**RNA chaperone ProQ (proQ), Vibrio parahaemolyticus**

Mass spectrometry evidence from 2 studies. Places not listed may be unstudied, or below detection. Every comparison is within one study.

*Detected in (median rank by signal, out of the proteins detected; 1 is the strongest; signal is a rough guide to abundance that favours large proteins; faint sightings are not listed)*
  cultured cells	#280 of 2200 (1 study)
  biofilm	#320 of 1600 (1 study)

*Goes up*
  proteins secreted into the culture medium by Vibrio parahaemolyticus BB22OP grown in marine LB (3% NaCl) | hcp2 deletion (T6SS2 inactive) vs wild type | 6.6-fold (n=3)